# Eukaryotic translation initiation factor 4H (EIF4H) in Bos taurus

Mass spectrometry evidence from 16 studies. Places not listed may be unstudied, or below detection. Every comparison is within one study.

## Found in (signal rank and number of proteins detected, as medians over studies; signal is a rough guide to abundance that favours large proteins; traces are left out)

testis; no. 690 of 4400 (1 study)
submandibular gland; no. 590 of 3100 (1 study)
blastocyst; no. 590 of 2300 (1 study)
kidney; no. 940 of 5200 (1 study)
anterior pituitary; no. 880 of 3800 (1 study)
cumulus cells; no. 670 of 2100 (1 study)
corpus luteum; no. 620 of 1700 (1 study)
vitreous humor; no. 510 of 1200 (1 study)
MDBK cells (Bos taurus with Caprine alphaherpesvirus 1); no. 840 of 3100 (1 study)
milk somatic cells; no. 650 of 1500 (1 study)
rumen epithelium; no. 930 of 3000 (1 study)
MDBK cells; no. 950 of 3100 (1 study)
granulosa cells; no. 1300 of 4100 (1 study)
myoblasts; no. 1600 of 4800 (1 study)
cerebral cortex; no. 800 of 1200 (1 study)
arcuate nucleus; no. 1700 of 4300 (1 study)
endometrial epithelial cells; no. 1100 of 1700 (1 study)